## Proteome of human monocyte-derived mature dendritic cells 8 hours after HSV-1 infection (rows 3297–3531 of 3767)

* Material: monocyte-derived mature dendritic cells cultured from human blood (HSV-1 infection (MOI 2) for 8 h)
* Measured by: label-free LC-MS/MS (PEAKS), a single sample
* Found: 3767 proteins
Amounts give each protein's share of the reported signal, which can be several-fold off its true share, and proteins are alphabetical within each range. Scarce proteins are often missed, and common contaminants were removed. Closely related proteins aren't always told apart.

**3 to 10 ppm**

| gene | protein name | matched species |
| --- | --- | --- |
| AAK1 | AP2-associated protein kinase 1 | Homo sapiens |
| AARS2 | Alanine--tRNA ligase, mitochondrial | Homo sapiens |
| ABI2 | Abl interactor 2 | Homo sapiens |
| ABI3 | ABI gene family member 3 | Homo sapiens |
| ACOT8 | Acyl-coenzyme A thioesterase 8 | Homo sapiens |
| ACY1 | Aminoacylase | Homo sapiens |
| ADD3 | Gamma-adducin | Homo sapiens |
| AGO2 | Protein argonaute-2 | Homo sapiens |
| AGTPBP1 | Cytosolic carboxypeptidase 1 | Homo sapiens |
| ALDH7A1 | Alpha-aminoadipic semialdehyde dehydrogenase | Homo sapiens |
| ANXA3 | Annexin A3 | Homo sapiens |
| AP5Z1 | AP-5 complex subunit zeta-1 | Homo sapiens |
| ARFGAP3 | ADP-ribosylation factor GTPase-activating protein 3 | Homo sapiens |
| ARHGEF17 | Rho guanine nucleotide exchange factor 17 | Homo sapiens |
| ARMC6 | Armadillo repeat-containing protein 6 | Homo sapiens |
| ATG14 | Beclin 1-associated autophagy-related key regulator | Homo sapiens |
| ATP13A3 | Polyamine-transporting ATPase 13A3 | Homo sapiens |
| ATP4A | Potassium-transporting ATPase alpha chain 1 | Homo sapiens |
| ATXN2 | Ataxin-2 | Homo sapiens |
| BCS1L | Mitochondrial chaperone BCS1 | Homo sapiens |
| BDH1 | D-beta-hydroxybutyrate dehydrogenase, mitochondrial | Homo sapiens |
| BRD4 | Bromodomain-containing protein 4 | Homo sapiens |
| BUD31 | Protein BUD31 homolog | Homo sapiens |
| C12orf43 | Chromosome 12 open reading frame 43 isoform CRA_b | Homo sapiens |
| C4A | Complement C4-A | Homo sapiens |
| CALCRL | Calcitonin gene-related peptide type 1 receptor | Homo sapiens |
| CAPN7 | Calpain-7 | Homo sapiens |
| CC2D1A | Coiled-coil and C2 domain-containing protein 1A | Homo sapiens |
| CCDC28B | Coiled-coil domain-containing protein 28B | Homo sapiens |
| CCNDBP1 | Cyclin-D1-binding protein 1 | Homo sapiens |
| CDK6 | Cyclin-dependent kinase 6 | Homo sapiens |
| CECR1 | Adenosine deaminase CECR1 | Homo sapiens |
| CIC | Protein capicua homolog | Homo sapiens |
| CLEC16A | Protein CLEC16A | Homo sapiens |
| CLIP1 | CAP-Gly domain-containing linker protein 1 | Homo sapiens |
| CNNM4 | Metal transporter CNNM4 | Homo sapiens |
| CNOT10 | CCR4-NOT transcription complex subunit 10 | Homo sapiens |
| CNOT4 | CCR4-NOT transcription complex subunit 4 | Homo sapiens |
| COG6 | Conserved oligomeric Golgi complex subunit 6 | Homo sapiens |
| COLEC12 | Collectin-12 | Homo sapiens |
| CUX1 | Homeobox protein cut-like 1 | Homo sapiens |
| CXorf38 | Uncharacterized protein CXorf38 | Homo sapiens |
| DCAF11 | DDB1- and CUL4-associated factor 11 | Homo sapiens |
| DDX21 | Nucleolar RNA helicase 2 | Homo sapiens |
| DDX46 | Probable ATP-dependent RNA helicase DDX46 | Homo sapiens |
| DENND1A | DENN domain-containing protein 1A | Homo sapiens |
| DENND1B | DENN domain-containing protein 1B | Homo sapiens |
| DHRS1 | Dehydrogenase/reductase SDR family member 1 | Homo sapiens |
| DMXL2 | DmX-like protein 2 | Homo sapiens |
| DOCK1 | Dedicator of cytokinesis protein 1 | Homo sapiens |
| EIF2B4 | Translation initiation factor eIF-2B subunit delta | Homo sapiens |
| ELP2 | Elongator complex protein 2 | Homo sapiens |
| ENOSF1 | Mitochondrial enolase superfamily member 1 | Homo sapiens |
| ETV3 | ETS translocation variant 3 | Homo sapiens |
| EXOSC4 | Exosome complex component RRP41 | Homo sapiens |
| FADD | FAS-associated death domain protein | Homo sapiens |
| FAM117A | Protein FAM117A | Homo sapiens |
| FAS | Tumor necrosis factor receptor superfamily member 6 | Homo sapiens |
| FHOD1 | FH1/FH2 domain-containing protein 1 | Homo sapiens |
| FIG4 | Polyphosphoinositide phosphatase | Homo sapiens |
| FLAD1 | FAD synthase | Homo sapiens |
| FMR1 | Fragile X mental retardation 1 isoform CRA_e | Homo sapiens |
| FNDC3A | Fibronectin type-III domain-containing protein 3A | Homo sapiens |
| FOXO3 | Forkhead box protein O3 | Homo sapiens |
| FSD1L | FSD1-like protein | Homo sapiens |
| GATAD2A | Transcriptional repressor p66-alpha | Homo sapiens |
| GATAD2B | Transcriptional repressor p66-beta | Homo sapiens |
| GATM | Glycine amidinotransferase, mitochondrial | Homo sapiens |
| GBP4 | Guanylate-binding protein 4 | Homo sapiens |
| GEMIN4 | Gem-associated protein 4 | Homo sapiens |
| GGPS1 | Geranylgeranyl pyrophosphate synthase | Homo sapiens |
| GNPAT | Dihydroxyacetone phosphate acyltransferase | Homo sapiens |
| GOLGA4 | Golgin subfamily A member 4 | Homo sapiens |
| GPCPD1 | Glycerophosphocholine phosphodiesterase GPCPD1 | Homo sapiens |
| GRN | Progranulin | Homo sapiens |
| GTF2B | Transcription initiation factor IIB | Homo sapiens |
| GTF2F1 | General transcription factor IIF subunit 1 | Homo sapiens |
| H2BC26 | Histone H2B type 3-B | Homo sapiens |
| HAGH | Hydroxyacylglutathione hydrolase, mitochondrial | Homo sapiens |
| HOMER1 | Homer protein homolog 1 | Homo sapiens |
| HSPA6 | Heat shock 70 kDa protein 6 | Homo sapiens |
| IFIT3 | Interferon-induced protein with tetratricopeptide repeats 3 | Homo sapiens |
| IFIT5 | Interferon-induced protein with tetratricopeptide repeats 5 | Homo sapiens |
| INTS3 | Integrator complex subunit 3 | Homo sapiens |
| INTS4 | Integrator complex subunit 4 | Homo sapiens |
| IREB2 | Iron-responsive element-binding protein 2 | Homo sapiens |
| ITGA3 | Integrin alpha-3 | Homo sapiens |
| ITPKB | Inositol-trisphosphate 3-kinase B | Homo sapiens |
| ITSN1 | Intersectin-1 | Homo sapiens |
| IWS1 | Protein IWS1 homolog | Homo sapiens |
| JUND | Transcription factor JunD | Homo sapiens |
| KCNQ1 | Potassium voltage-gated channel subfamily KQT member 1 | Homo sapiens |
| KDM1A | Lysine-specific histone demethylase 1A | Homo sapiens |
| KDM3B | Lysine-specific demethylase 3B | Homo sapiens |
| KLC2 | Kinesin light chain 2 | Homo sapiens |
| LAIR1 | Leukocyte-associated immunoglobulin-like receptor 1 | Homo sapiens |
| LARP4 | La-related protein 4 | Homo sapiens |
| LCMT1 | Leucine carboxyl methyltransferase 1 | Homo sapiens |
| LCP2 | Lymphocyte cytosolic protein 2 | Homo sapiens |
| LEMD3 | Inner nuclear membrane protein Man1 | Homo sapiens |
| LIPA | Lysosomal acid lipase/cholesteryl ester hydrolase | Homo sapiens |
| LRRC40 | Leucine-rich repeat-containing protein 40 | Homo sapiens |
| LRRC8C | Volume-regulated anion channel subunit LRRC8C | Homo sapiens |
| MAOB | Amine oxidase [flavin-containing] B | Homo sapiens |
| MAPKBP1 | Mitogen-activated protein kinase-binding protein 1 | Homo sapiens |
| MMP25 | Matrix metalloproteinase-25 | Homo sapiens |
| MOV10 | Mov10 Moloney leukemia virus 10 homolog (Mouse) isoform CRA_a | Homo sapiens |
| MRPL14 | Large ribosomal subunit protein uL14m | Homo sapiens |
| MRPL4 | 39S ribosomal protein L4 mitochondrial | Homo sapiens |
| MRPL54 | Large ribosomal subunit protein mL54 | Homo sapiens |
| MRPS23 | Small ribosomal subunit protein mS23 | Homo sapiens |
| MRPS30 | Large ribosomal subunit protein mL65 | Homo sapiens |
| MYH11 | Myosin-11 | Homo sapiens |
| NACC1 | Nucleus accumbens-associated protein 1 | Homo sapiens |
| NADK | NAD kinase | Homo sapiens |
| NBN | Nibrin | Homo sapiens |
| NDUFAF2 | NADH dehydrogenase [ubiquinone] 1 alpha subcomplex assembly factor 2 | Homo sapiens |
| NFS1 | Cysteine desulfurase | Homo sapiens |
| NFX1 | Transcriptional repressor NF-X1 | Homo sapiens |
| NIPBL | Nipped-B-like protein | Homo sapiens |
| NISCH | Nischarin | Homo sapiens |
| NUP35 | Nucleoporin NUP35 | Homo sapiens |
| NUP58 | Nucleoporin p58/p45 | Homo sapiens |
| NUP85 | Nuclear pore complex protein Nup85 | Homo sapiens |
| NXF1 | Nuclear RNA export factor 1 | Homo sapiens |
| OSBPL3 | Oxysterol-binding protein-related protein 3 | Homo sapiens |
| P2RX4 | P2X purinoceptor 4 | Homo sapiens |
| P3H1 | Prolyl 3-hydroxylase 1 | Homo sapiens |
| PANK2 | Pantothenate kinase 2, mitochondrial | Homo sapiens |
| PARP14 | Poly(ADP-ribose) polymerase family member 14 | Homo sapiens |
| PCCA | Propionyl-CoA carboxylase alpha chain, mitochondrial | Homo sapiens |
| PDE4A | 3',5'-cyclic-AMP phosphodiesterase 4A | Homo sapiens |
| PDIA5 | Protein disulfide-isomerase A5 | Homo sapiens |
| PDP1 | [Pyruvate dehydrogenase [acetyl-transferring]]-phosphatase 1, mitochondrial | Homo sapiens |
| PFKFB3 | 6-phosphofructo-2-kinase/fructose-2 6-bisphosphatase 3 | Homo sapiens |
| PHKA2 | Phosphorylase b kinase regulatory subunit alpha, liver isoform | Homo sapiens |
| PHKB | Phosphorylase b kinase regulatory subunit beta | Homo sapiens |
| PI4KA | Phosphatidylinositol 4-kinase alpha | Homo sapiens |
| PIK3AP1 | Phosphoinositide 3-kinase adapter protein 1 | Homo sapiens |
| PIP4K2B | Phosphatidylinositol 5-phosphate 4-kinase type-2 beta | Homo sapiens |
| PIP4P1 | Type 1 phosphatidylinositol 4,5-bisphosphate 4-phosphatase | Homo sapiens |
| PLEKHA5 | PLEKHA5 protein | Homo sapiens |
| PLXNC1 | Plexin-C1 | Homo sapiens |
| POGZ | Pogo transposable element with ZNF domain | Homo sapiens |
| POLR2I | DNA-directed RNA polymerase II subunit RPB9 | Homo sapiens |
| POTEF | POTE ankyrin domain family member F | Homo sapiens |
| POU2F1 | POU domain protein | Homo sapiens |
| PPCDC | Phosphopantothenoylcysteine decarboxylase | Homo sapiens |
| PPIE | Peptidyl-prolyl cis-trans isomerase | Homo sapiens |
| PPIH | Peptidyl-prolyl cis-trans isomerase H | Homo sapiens |
| PPP1R10 | Serine/threonine-protein phosphatase 1 regulatory subunit 10 | Homo sapiens |
| PPTC7 | Protein phosphatase PTC7 homolog | Homo sapiens |
| PRPF39 | Pre-mRNA-processing factor 39 | Homo sapiens |
| PTDSS1 | Phosphatidylserine synthase 1 | Homo sapiens |
| PTP4A1 | Protein tyrosine phosphatase type IVA 1 | Homo sapiens |
| PTPRA | Receptor-type tyrosine-protein phosphatase alpha | Homo sapiens |
| PUM1 | Pumilio homolog 1 | Homo sapiens |
| RABGAP1L | Rab GTPase-activating protein 1-like | Homo sapiens |
| RALBP1 | RalA-binding protein 1 | Homo sapiens |
| RASAL1 | RasGAP-activating-like protein 1 | Homo sapiens |
| RBBP9 | Serine hydrolase RBBP9 | Homo sapiens |
| RBM10 | RNA-binding protein 10 | Homo sapiens |
| RBM33 | RNA-binding protein 33 | Homo sapiens |
| RDH13 | Retinol dehydrogenase 13 | Homo sapiens |
| RETREG2 | Reticulophagy regulator 2 | Homo sapiens |
| RILP | Rab-interacting lysosomal protein | Homo sapiens |
| RIMOC1 | RAB7A-interacting MON1-CCZ1 complex subunit 1 | Homo sapiens |
| RNF31 | E3 ubiquitin-protein ligase RNF31 | Homo sapiens |
| RNPS1 | RNA-binding protein with serine-rich domain 1 | Homo sapiens |
| RPTOR | Regulatory-associated protein of mTOR | Homo sapiens |
| RUNX3 | Runt-related transcription factor 3 | Homo sapiens |
| SCAF11 | Protein SCAF11 | Homo sapiens |
| SCARB1 | SCARB1 protein | Homo sapiens |
| SCRIB | Protein scribble homolog | Homo sapiens |
| SELENOO | Selenoprotein O | Homo sapiens |
| SLC25A19 | Mitochondrial thiamine pyrophosphate carrier | Homo sapiens |
| SLC25A22 | Mitochondrial glutamate carrier 1 | Homo sapiens |
| SLC38A10 | Solute carrier family 38 member 10 | Homo sapiens |
| SLC4A1AP | Kanadaptin | Homo sapiens |
| SLC4A2 | Anion exchange protein 2 | Homo sapiens |
| SMARCA2 | SWI/SNF-related matrix-associated actin-dependent regulator of chromatin subfamily A member 2 | Homo sapiens |
| SMPD4 | Sphingomyelin phosphodiesterase 4 | Homo sapiens |
| SNX17 | Sorting nexin-17 | Homo sapiens |
| SOCS2 | Suppressor of cytokine signaling 2 | Homo sapiens |
| SPECC1L | Cytospin-A | Homo sapiens |
| SPRED2 | Sprouty-related, EVH1 domain-containing protein 2 | Homo sapiens |
| SRA1 | Steroid receptor RNA activator 1 | Homo sapiens |
| SRPK2 | SRSF protein kinase 2 | Homo sapiens |
| STAMBP | STAM-binding protein | Homo sapiens |
| STIM2 | Stromal interaction molecule 2 | Homo sapiens |
| STK11IP | Serine/threonine-protein kinase 11-interacting protein | Homo sapiens |
| STK3 | Serine/threonine-protein kinase 3 | Homo sapiens |
| STX3 | Syntaxin-3 | Homo sapiens |
| SURF1 | Surfeit locus protein 1 | Homo sapiens |
| SYNE3 | Nesprin-3 | Homo sapiens |
| TBC1D1 | TBC1 domain family member 1 | Homo sapiens |
| THOC7 | THO complex subunit 7 | Homo sapiens |
| TIMM10B | Mitochondrial import inner membrane translocase subunit Tim10 B | Homo sapiens |
| TJAP1 | Tight junction-associated protein 1 | Homo sapiens |
| TLE1 | Transducin-like enhancer protein 1 | Homo sapiens |
| TMEM245 | Transmembrane protein 245 | Homo sapiens |
| TMEM87B | Transmembrane protein 87B | Homo sapiens |
| TNFAIP3 | Tumor necrosis factor alpha-induced protein 3 | Homo sapiens |
| TNFSF4 | Tumor necrosis factor ligand superfamily member 4 | Homo sapiens |
| TNPO2 | Transportin-2 | Homo sapiens |
| TOR4A | Torsin-4A | Homo sapiens |
| TOX4 | TOX high mobility group box family member 4 | Homo sapiens |
| TPM1 | Tropomyosin alpha-1 chain | Homo sapiens |
| TRAPPC5 | Trafficking protein particle complex subunit 5 | Homo sapiens |
| TRAPPC6B | Trafficking protein particle complex subunit 6B | Homo sapiens |
| TRAPPC9 | Trafficking protein particle complex subunit 9 | Homo sapiens |
| TRIM26 | Tripartite motif-containing protein 26 | Homo sapiens |
| TRIP11 | Thyroid receptor-interacting protein 11 | Homo sapiens |
| TRMT61A | tRNA (adenine(58)-N(1))-methyltransferase catalytic subunit TRMT61A | Homo sapiens |
| UBLCP1 | Ubiquitin-like domain-containing CTD phosphatase 1 | Homo sapiens |
| UBR2 | E3 ubiquitin-protein ligase UBR2 | Homo sapiens |
| UL21 | Tegument protein UL21 | Human herpesvirus 1 |
| UL32 | Packaging protein UL32 | Human herpesvirus 1 |
| UMAD1 | UBAP1-MVB12-associated (UMA)-domain containing protein 1 | Homo sapiens |
| UPF3B | Regulator of nonsense transcripts 3B | Homo sapiens |
| VWA8 | von Willebrand factor A domain-containing protein 8 | Homo sapiens |
| WAPL | Wings apart-like protein homolog | Homo sapiens |
| WASH3P | Putative WAS protein family homolog 3 | Homo sapiens |
| WDR4 | tRNA (guanine-N(7)-)-methyltransferase non-catalytic subunit WDR4 | Homo sapiens |
| WDR41 | WD repeat-containing protein 41 | Homo sapiens |
| WDR45 | WD repeat domain phosphoinositide-interacting protein 4 | Homo sapiens |
| WTAP | Pre-mRNA-splicing regulator WTAP | Homo sapiens |
| XRN1 | 5'-3' exoribonuclease 1 | Homo sapiens |
| YTHDC2 | 3'-5' RNA helicase YTHDC2 | Homo sapiens |
| ZMIZ1 | Zinc finger MIZ domain-containing protein 1 | Homo sapiens |
| ZNF185 | Zinc finger protein 185 | Homo sapiens |
| ZNF516 | Zinc finger protein 516 | Homo sapiens |
| ZNF622 | Cytoplasmic 60S subunit biogenesis factor ZNF622 | Homo sapiens |
| ZNF865 | Zinc finger protein 865 | Homo sapiens |
| ZNRF2 | E3 ubiquitin-protein ligase ZNRF2 | Homo sapiens |